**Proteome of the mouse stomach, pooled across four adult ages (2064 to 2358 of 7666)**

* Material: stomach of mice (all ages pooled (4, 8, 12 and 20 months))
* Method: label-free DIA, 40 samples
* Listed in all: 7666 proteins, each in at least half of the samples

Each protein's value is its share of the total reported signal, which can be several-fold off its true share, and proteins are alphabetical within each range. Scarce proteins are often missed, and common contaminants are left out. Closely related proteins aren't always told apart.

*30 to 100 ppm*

| gene name | protein name |
| --- | --- |
| Aak1 | AP2-associated protein kinase 1 |
| Abcb8 | Mitochondrial potassium channel ATP-binding subunit |
| Abhd16a | Phosphatidylserine lipase ABHD16A |
| Acaca | Acetyl-CoA carboxylase 1 |
| Acyp1 | Acylphosphatase-1 |
| Agk | Acylglycerol kinase, mitochondrial |
| Agpat4 | 1-acyl-sn-glycerol-3-phosphate acyltransferase delta |
| Ahcyl1 | S-adenosylhomocysteine hydrolase-like protein 1 |
| Aip | AH receptor-interacting protein |
| Aldh16a1 | Aldehyde dehydrogenase family 16 member A1 |
| Aldh1a7 | Aldehyde dehydrogenase, cytosolic 1 |
| Aldh1b1 | Aldehyde dehydrogenase X, mitochondrial |
| Ambp | Protein AMBP |
| Ap1s1 | AP-1 complex subunit sigma-1A |
| Apip | Methylthioribulose-1-phosphate dehydratase |
| Aqp1 | Aquaporin-1 |
| Arfgap2 | ADP-ribosylation factor GTPase-activating protein 2 |
| Arhgef12 | Rho guanine nucleotide exchange factor 12 |
| Armc1 | Armadillo repeat-containing protein 1 |
| Arpp19 | cAMP-regulated phosphoprotein 19 |
| Atp12a | Potassium-transporting ATPase alpha chain 2 |
| Atp5a1 | ATP synthase subunit alpha |
| B3gnt3 | N-acetyllactosaminide beta-1,3-N-acetylglucosaminyltransferase 3 |
| Baiap2 | BAR/IMD domain-containing adapter protein 2 |
| Baz2a | Bromodomain adjacent to zinc finger domain protein 2A |
| Bckdk | Branched-chain alpha-ketoacid dehydrogenase kinase |
| Bin1 | Myc box-dependent-interacting protein 1 |
| Bola1 | BolA-like protein 1 |
| Ca5b | Carbonic anhydrase 5B, mitochondrial |
| Cad | Multifunctional protein CAD |
| Cap2 | Adenylyl cyclase-associated protein 2 |
| Capn13 | Calpain-13 |
| Casp8 | Caspase-8 |
| Cd34 | Hematopoietic progenitor cell antigen CD34 |
| Cd82 | CD82 antigen |
| Cdc42bpb | Serine/threonine-protein kinase MRCK beta |
| Cfi | Complement factor I |
| Chchd7 | Coiled-coil-helix-coiled-coil-helix domain-containing protein 7 |
| Chd4 | Chromodomain-helicase-DNA-binding protein 4 |
| Chtop | Chromatin target of PRMT1 protein |
| Cluh | Clustered mitochondria protein homolog |
| Cnpy4 | Protein canopy homolog 4 |
| Coa6 | Cytochrome c oxidase assembly factor 6 homolog |
| Copg2 | Coatomer subunit gamma-2 |
| Cops2 | COP9 signalosome complex subunit 2 |
| Cops5 | COP9 signalosome complex subunit 5 |
| Cops7a | COP9 signalosome complex subunit 7a |
| Coq3 | Ubiquinone biosynthesis O-methyltransferase, mitochondrial |
| Cox7a2l | Cytochrome c oxidase subunit 7A2-like, mitochondrial |
| Cpne1 | Copine-1 |
| Cpsf6 | Cleavage and polyadenylation specificity factor subunit 6 |
| Crkl | Crk-like protein |
| Cstf2 | Cleavage stimulation factor subunit 2 |
| Ctbp1 | C-terminal-binding protein 1 |
| Cth | Cystathionine gamma-lyase |
| Cwh43 | PGAP2-interacting protein |
| Cyp2d22 | Cytochrome P450 |
| Cyp3a13 | Cytochrome P450 3A13 |
| Cyp51a1 | Lanosterol 14-alpha demethylase |
| Dctn1 | Dynactin subunit 1 |
| Ddx19a | ATP-dependent RNA helicase DDX19A |
| Ddx46 | Probable ATP-dependent RNA helicase DDX46 |
| Degs1 | Sphingolipid delta(4)-desaturase DES1 |
| Dip2b | Disco-interacting protein 2 homolog B |
| Dnajb4 | DnaJ homolog subfamily B member 4 |
| Dnajc11 | DnaJ homolog subfamily C member 11 |
| Dsc2 | Desmocollin-2 |
| Dtd1 | D-aminoacyl-tRNA deacylase 1 |
| Dync1i2 | Cytoplasmic dynein 1 intermediate chain 2 |
| Ear1 | Eosinophil cationic protein 1 |
| Ebp | 3-beta-hydroxysteroid-Delta(8),Delta(7)-isomerase |
| Echdc3 | Enoyl-CoA hydratase domain-containing protein 3, mitochondrial |
| Ecm1 | Extracellular matrix protein 1 |
| Efl1 | Elongation factor-like GTPase 1 |
| Eif3m | Eukaryotic translation initiation factor 3 subunit M |
| Eif4g2 | Eukaryotic translation initiation factor 4 gamma 2 |
| Emilin1 | EMILIN-1 |
| Enah | Protein enabled homolog |
| Exoc3 | Exocyst complex component 3 |
| Fam136a | Protein FAM136A |
| Fam3c | Protein FAM3C |
| Fam98a | Protein FAM98A |
| Far1 | Fatty acyl-CoA reductase 1 |
| Farp1 | FERM, ARHGEF and pleckstrin domain-containing protein 1 |
| Fbxo22 | F-box only protein 22 |
| Fech | Ferrochelatase, mitochondrial |
| Filip1l | Filamin A-interacting protein 1-like |
| Flot1 | Flotillin-1 |
| Fuom | Fucose mutarotase |
| G3bp2 | Ras GTPase-activating protein-binding protein 2 |
| Galnt3 | Polypeptide N-acetylgalactosaminyltransferase 3 |
| Gast | Gastrin |
| Gbe1 | 1,4-alpha-glucan-branching enzyme |
| Gbf1 | Golgi-specific brefeldin A-resistance guanine nucleotide exchange factor 1 |
| Gclc | Glutamate--cysteine ligase catalytic subunit |
| Gde1 | Glycerophosphodiester phosphodiesterase 1 |
| Ggh | Gamma-glutamyl hydrolase |
| Git1 | ARF GTPase-activating protein GIT1 |
| Glyr1 | Cytokine-like nuclear factor N-PAC |
| Gmpr | GMP reductase 1 |
| Golga3 | Golgin subfamily A member 3 |
| Gprasp1 | G-protein coupled receptor-associated sorting protein 1 |
| Gstm7 | Glutathione S-transferase Mu 7 |
| Gyg1 | Glycogenin-1 |
| H2-Aa | H-2 class II histocompatibility antigen, A-B alpha chain |
| H2-Ab1 | H-2 class II histocompatibility antigen, A beta chain |
| Hcfc1 | Host cell factor 1 |
| Hdgfl3 | Hepatoma-derived growth factor-related protein 3 |
| Hdhd2 | Haloacid dehalogenase-like hydrolase domain-containing protein 2 |
| Hexb | Beta-hexosaminidase subunit beta |
| Hnrnpdl | Heterogeneous nuclear ribonucleoprotein D-like |
| Hnrnph3 | Heterogeneous nuclear ribonucleoprotein H3 |
| Hpcal1 | Hippocalcin-like protein 1 |
| Hrg | Histidine-rich glycoprotein |
| Hspa1b | Heat shock 70 kDa protein 1B |
| Huwe1 | E3 ubiquitin-protein ligase HUWE1 |
| Ibtk | Inhibitor of Bruton tyrosine kinase |
| Igbp1 | Immunoglobulin-binding protein 1 |
| Igfbp7 | Insulin-like growth factor-binding protein 7 |
| Ighg3 | Immunoglobulin heavy constant gamma 3 |
| Ighv1-18 | Immunoglobulin heavy variable V1-18 |
| Ighv1-42 | Immunoglobulin heavy variable V1-42 |
| Igkv1-117 | Immunoglobulin kappa variable 1-117 |
| Igkv5-39 | Immunoglobulin kappa variable 5-39 |
| Ilf2 | Interleukin enhancer-binding factor 2 |
| Ilvbl | 2-hydroxyacyl-CoA lyase 2 |
| Irf2bp2 | Interferon regulatory factor 2-binding protein 2 |
| Iscu | Iron-sulfur cluster assembly enzyme ISCU |
| Itgb3 | Integrin beta-3 |
| Itgb4 | Integrin beta-4 |
| Itih2 | Inter-alpha-trypsin inhibitor heavy chain H2 |
| Itpr2 | Inositol 1,4,5-trisphosphate-gated calcium channel ITPR2 |
| Kcne2 | Potassium voltage-gated channel subfamily E member 2 |
| Kcnq1 | Potassium voltage-gated channel subfamily KQT member 1 |
| Kpna3 | Importin subunit alpha-4 |
| Lamtor2 | Ragulator complex protein LAMTOR2 |
| Lcmt1 | Leucine carboxyl methyltransferase 1 |
| Lpcat3 | Lysophospholipid acyltransferase 5 |
| Lsm6 | U6 snRNA-associated Sm-like protein LSm6 |
| Ltbp4 | Latent-transforming growth factor beta-binding protein 4 |
| Lypd3 | Ly6/PLAUR domain-containing protein 3 |
| Lyrm4 | LYR motif-containing protein 4 |
| Man2a1 | Alpha-mannosidase 2 |
| Mapre2 | Microtubule-associated protein RP/EB family member 2 |
| Mat2b | Methionine adenosyltransferase 2 subunit beta |
| Mcee | Methylmalonyl-CoA epimerase, mitochondrial |
| Mfge8 | Lactadherin |
| Mia2 | Melanoma inhibitory activity protein 2 |
| Mob1b | MOB kinase activator 1B |
| Mob4 | MOB-like protein phocein |
| Mogat1 | 2-acylglycerol O-acyltransferase 1 |
| Mphosph10 | U3 small nucleolar ribonucleoprotein protein MPP10 |
| Mrpl18 | Large ribosomal subunit protein uL18m |
| Mrps16 | Small ribosomal subunit protein bS16m |
| Mt-Cyb | Cytochrome b |
| Mta2 | Metastasis-associated protein MTA2 |
| Mtfp1 | Mitochondrial fission process protein 1 |
| Muc1 | Mucin-1 |
| Myef2 | Myelin expression factor 2 |
| Myl12a | Myosin, light chain 12A, regulatory, non-sarcomeric |
| Myo18a | Unconventional myosin-XVIIIa |
| Ngf | Beta-nerve growth factor |
| Nmi | N-myc-interactor |
| Npepl1 | Probable aminopeptidase NPEPL1 |
| Nqo2 | Ribosyldihydronicotinamide dehydrogenase [quinone] |
| Nudcd3 | NudC domain-containing protein 3 |
| Numa1 | Nuclear mitotic apparatus protein 1 |
| Nup35 | Nucleoporin NUP35 |
| Nup93 | Nuclear pore complex protein Nup93 |
| Oplah | 5-oxoprolinase |
| Oxsr1 | Serine/threonine-protein kinase OSR1 |
| Pafah2 | Platelet-activating factor acetylhydrolase 2, cytoplasmic |
| Pcbd2 | Pterin-4-alpha-carbinolamine dehydratase 2 |
| Pcnp | PEST proteolytic signal-containing nuclear protein |
| Pdcl3 | Phosducin-like protein 3 |
| Pdk2 | [Pyruvate dehydrogenase (acetyl-transferring)] kinase isozyme 2, mitochondrial |
| Pdpk1 | 3-phosphoinositide-dependent protein kinase 1 |
| Pfdn5 | Prefoldin subunit 5 |
| Pgap1 | GPI inositol-deacylase |
| Picalm | Phosphatidylinositol-binding clathrin assembly protein |
| Pir | Pirin |
| Pla2g4a | Cytosolic phospholipase A2 |
| Plcd1 | 1-phosphatidylinositol 4,5-bisphosphate phosphodiesterase delta-1 |
| Plgrkt | Plasminogen receptor (KT) |
| Plscr3 | Phospholipid scramblase 3 |
| Pnpt1 | Polyribonucleotide nucleotidyltransferase 1, mitochondrial |
| Pon2 | Serum paraoxonase/arylesterase 2 |
| Ppic | Peptidyl-prolyl cis-trans isomerase C |
| Ppm1g | Protein phosphatase 1G |
| Ppme1 | Protein phosphatase methylesterase 1 |
| Ppp2r5c | Serine/threonine-protein phosphatase 2A 56 kDa regulatory subunit gamma isoform |
| Ppp2r5e | Serine/threonine-protein phosphatase 2A 56 kDa regulatory subunit epsilon isoform |
| Ppt2 | Lysosomal thioesterase PPT2 |
| Prkaa1 | 5'-AMP-activated protein kinase catalytic subunit alpha-1 |
| Prkci | Protein kinase C iota type |
| Prmt1 | Protein arginine N-methyltransferase 1 |
| Prmt5 | Protein arginine N-methyltransferase 5 |
| Prpf31 | U4/U6 small nuclear ribonucleoprotein Prp31 |
| Prpf8 | Pre-mRNA-processing-splicing factor 8 |
| Prpsap1 | Phosphoribosyl pyrophosphate synthase-associated protein 1 |
| Prxl2a | Peroxiredoxin-like 2A |
| Psmb8 | Proteasome subunit beta type-8 |
| Ptgfrn | Prostaglandin F2 receptor negative regulator |
| Ptpn11 | Tyrosine-protein phosphatase non-receptor type 11 |
| Q8VE95 | UPF0598 protein C8orf82 homolog |
| Qsox1 | Sulfhydryl oxidase 1 |
| Rab22a | Ras-related protein Rab-22A |
| Rab31 | Ras-related protein Rab-31 |
| Rab33b | Ras-related protein Rab-33B |
| Rab5a | Ras-related protein Rab-5A |
| Rabif | Guanine nucleotide exchange factor MSS4 |
| Rac2 | Ras-related C3 botulinum toxin substrate 2 |
| Ranbp2 | E3 SUMO-protein ligase RanBP2 |
| Raver1 | Ribonucleoprotein PTB-binding 1 |
| Rbm8a | RNA-binding protein 8A |
| Rcc1 | Regulator of chromosome condensation |
| Rcn2 | Reticulocalbin-2 |
| Rdh14 | Retinol dehydrogenase 14 |
| Rdx | Radixin |
| Rnmt | mRNA cap guanine-N(7) methyltransferase |
| Rock2 | Rho-associated protein kinase 2 |
| Rufy1 | RUN and FYVE domain-containing protein 1 |
| S100a14 | Protein S100-A14 |
| S100a4 | Protein S100-A4 |
| Sardh | Sarcosine dehydrogenase, mitochondrial |
| Sccpdh | Saccharopine dehydrogenase-like oxidoreductase |
| Scfd1 | Sec1 family domain-containing protein 1 |
| Sec61g | Protein transport protein Sec61 subunit gamma |
| Septin8 | Septin-8 |
| Serpina1c | Alpha-1-antitrypsin 1-3 |
| Sfrp1 | Secreted frizzled-related protein 1 |
| Sfxn2 | Sideroflexin-2 |
| Sgce | Epsilon-sarcoglycan |
| Sh3glb2 | Endophilin-B2 |
| Shmt1 | Serine hydroxymethyltransferase, cytosolic |
| Skic8 | Superkiller complex protein 8 |
| Slc18a2 | Synaptic vesicular amine transporter |
| Slc25a51 | Mitochondrial nicotinamide adenine dinucleotide transporter SLC25A51 |
| Slirp | SRA stem-loop-interacting RNA-binding protein, mitochondrial |
| Smpd3 | Sphingomyelin phosphodiesterase 3 |
| Snrpc | U1 small nuclear ribonucleoprotein C |
| Snx5 | Sorting nexin-5 |
| Spart | Spartin |
| Sptbn2 | Spectrin beta chain |
| Srp72 | Signal recognition particle subunit SRP72 |
| Srprb | Signal recognition particle receptor subunit beta |
| Sspn | Sarcospan |
| Stat3 | Signal transducer and activator of transcription 3 |
| Stk24 | Serine/threonine-protein kinase 24 |
| Stk26 | Serine/threonine-protein kinase 26 |
| Stk38 | Serine/threonine-protein kinase 38 |
| Stom | Stomatin |
| Stoml2 | Stomatin-like protein 2, mitochondrial |
| Strap | Serine-threonine kinase receptor-associated protein |
| Strip1 | Striatin-interacting protein 1 |
| Sub1 | Activated RNA polymerase II transcriptional coactivator p15 |
| Sun2 | SUN domain-containing protein 2 |
| Syngr1 | Synaptogyrin-1 |
| Tbrg4 | FAST kinase domain-containing protein 4 |
| Tfam | Transcription factor A, mitochondrial |
| Thrap3 | Thyroid hormone receptor-associated protein 3 |
| Timm21 | Mitochondrial import inner membrane translocase subunit Tim21 |
| Timm44 | Mitochondrial import inner membrane translocase subunit TIM44 |
| Tmem106b | Transmembrane protein 106B |
| Tmem11 | Transmembrane protein 11, mitochondrial |
| Tmem14c | Transmembrane protein 14C |
| Tmem30b | Cell cycle control protein 50B |
| Tmem63a | Mechanosensitive cation channel TMEM63A |
| Tnc | Tenascin |
| Tor1aip1 | Torsin-1A-interacting protein 1 |
| Tor1aip2 | Torsin-1A-interacting protein 2 |
| Tpmt | Thiopurine S-methyltransferase |
| Tsn | Translin |
| Tubb4a | Tubulin beta-4A chain |
| Txn2 | Thioredoxin, mitochondrial |
| Ube2k | Ubiquitin-conjugating enzyme E2 K |
| Ube2z | Ubiquitin-conjugating enzyme E2 Z |
| Ube4b | Ubiquitin conjugation factor E4 B |
| Uchl5 | Ubiquitin carboxyl-terminal hydrolase isozyme L5 |
| Uck2 | Uridine-cytidine kinase 2 |
| Ufl1 | E3 UFM1-protein ligase 1 |
| Ugt2b1 | UDP-glucuronosyltransferase |
| Umps | Uridine 5'-monophosphate synthase |
| Urod | Uroporphyrinogen decarboxylase |
| Usp15 | Ubiquitin carboxyl-terminal hydrolase 15 |
| Vps26b | Vacuolar protein sorting-associated protein 26B |
| Vta1 | Vacuolar protein sorting-associated protein VTA1 homolog |
| Vwf | von Willebrand factor |
| Wfs1 | Wolframin |
| Xrcc5 | X-ray repair cross-complementing protein 5 |
| Yipf5 | Protein YIPF5 |
| Yme1l1 | ATP-dependent zinc metalloprotease YME1L1 |
| Zbtb8os | Protein archease |
| Zg16 | Zymogen granule membrane protein 16 |
| Zmpste24 | CAAX prenyl protease 1 homolog |